**Neurospora crassa pbn1, Protein pbn1 [Q7RYM7]**

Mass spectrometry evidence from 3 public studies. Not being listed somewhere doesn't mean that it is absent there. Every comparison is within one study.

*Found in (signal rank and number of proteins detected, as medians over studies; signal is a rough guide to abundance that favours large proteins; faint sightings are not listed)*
- mycelium | no. 1100 of 3600 (1 study)
- conidia | no. 1600 of 3600 (1 study)
- cultured cells | no. 1600 of 3200 (2 studies)